**Mus musculus Pmp2, Myelin P2 protein**

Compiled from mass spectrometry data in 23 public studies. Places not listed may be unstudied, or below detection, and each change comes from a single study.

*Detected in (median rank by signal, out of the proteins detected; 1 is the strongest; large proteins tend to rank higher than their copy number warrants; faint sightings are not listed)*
- sciatic nerve	no. 24 of 5500 (6 studies, 9 to 370)
- peripheral nerve	no. 32 of 2900 (1 study)
- dorsal root ganglion	no. 170 of 7900 (3 studies, 120 to 330)
- tendon	no. 320 of 2300 (1 study)
- dorsal root ganglion macrophages	no. 640 of 1900 (1 study)
- spinal cord	no. 1100 of 3400 (4 studies, 540 to 1400)
- muscle	no. 1800 of 3500 (1 study)
- circle of Willis	no. 2100 of 4000 (1 study)
- subcutaneous adipose tissue	no. 6000 of 8700 (1 study)

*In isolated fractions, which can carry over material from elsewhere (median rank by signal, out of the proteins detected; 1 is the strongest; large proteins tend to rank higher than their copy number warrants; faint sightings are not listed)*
- sciatic nerve, myelin	no. 7 of 1000 (1 study)
- tail tendon, soluble fraction	no. 420 of 2500 (1 study)

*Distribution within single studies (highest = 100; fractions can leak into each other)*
- sciatic nerve 100, dorsal root ganglion 15, paw skin 1, dorsal spinal cord 1

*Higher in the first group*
- oim/oim vs wild type, C57BL/6J background, in tail tendon of 18-week-old female C57BL/6J mice, high-salt and SDS extract fraction: 2.8-fold (n=3)

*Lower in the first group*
- 4 weeks vs 1 week of age, in brain of C57BL/6J mice: 5.4-fold (n=9)
- 4 weeks vs 1 week of age, in kidney of C57BL/6J mice: 3.8-fold (n=10)
- 4 weeks vs 1 week of age, in liver of C57BL/6J mice: 1.9-fold (n=10)
- 14-week-old vs 4-week-old females, in paw skin (dermis and epidermis) of C57BL/6J mice: 1.6-fold (n=4)
- spared nerve injury vs sham surgery, 14 days after, in sciatic nerve of 4-week-old male mice: 1.6-fold (n=6)
- low-pain neuromas vs uninjured intact nerves, in sciatic nerve tissue of adult mice: 1.6-fold (n=6)
- high-pain neuromas vs uninjured intact nerves, in sciatic nerve tissue of adult mice: 1.6-fold (n=6)
- imiquimod with vehicle gel vs vehicle gel only, in back skin of adult mice: 1.7-fold (n=6)
- Mov10l1 conditional knockout vs littermate control, in testes of adult mice: 2.3-fold (n=5)

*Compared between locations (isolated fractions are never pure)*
- dorsal spinal cord vs dorsal root ganglia, in Mus musculus: 45-fold lower (n=6)